# Bacteroides thetaiotaomicron pfkA2, ATP-dependent 6-phosphofructokinase 2 [Q8A624]

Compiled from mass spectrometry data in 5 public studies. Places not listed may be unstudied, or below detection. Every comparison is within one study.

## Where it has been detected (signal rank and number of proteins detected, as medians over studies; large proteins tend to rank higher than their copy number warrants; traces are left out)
cultured cells (Bacteroides thetaiotaomicron with Agathobacter rectalis) | rank 94 of 2000 (1 study)
cultured cells | rank 180 of 1900 (4 studies, 96 to 250)

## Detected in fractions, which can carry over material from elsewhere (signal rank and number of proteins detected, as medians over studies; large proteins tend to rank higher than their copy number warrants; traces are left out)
cultured cells, membranes | rank 220 of 3200 (1 study)

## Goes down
egg-white protein vs glucose as sole carbon source [Bacteroides thetaiotaomicron VPI-5482 cultures in minimal medium]: 1.7x (n=3)
mucin vs glucose as sole carbon source [Bacteroides thetaiotaomicron VPI-5482 cultures in minimal medium]: 1.6x (n=3)
soy protein vs glucose as sole carbon source [Bacteroides thetaiotaomicron VPI-5482 cultures in minimal medium]: 1.7x (n=3)
yeast protein vs glucose as sole carbon source [Bacteroides thetaiotaomicron VPI-5482 cultures in minimal medium]: 1.8x (n=3)
rokA (glucokinase) deletion vs wild type [whole cells of Bacteroides thetaiotaomicron VPI-5482]: 2x (n=5)
rokA deletion in ppGpp0 background vs ppGpp0 alone [whole cells of Bacteroides thetaiotaomicron VPI-5482]: 2.3x (n=6)